## Neurospora crassa NCU09331 (HMF1) [Q7SD54]

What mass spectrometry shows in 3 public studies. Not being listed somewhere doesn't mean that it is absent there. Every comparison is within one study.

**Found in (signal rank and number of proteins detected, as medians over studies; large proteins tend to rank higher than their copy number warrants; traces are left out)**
cultured cells	no. 580 of 3200 (2 studies, 540 to 610)
mycelium	no. 1200 of 3600 (1 study)
conidia	no. 1700 of 3600 (1 study)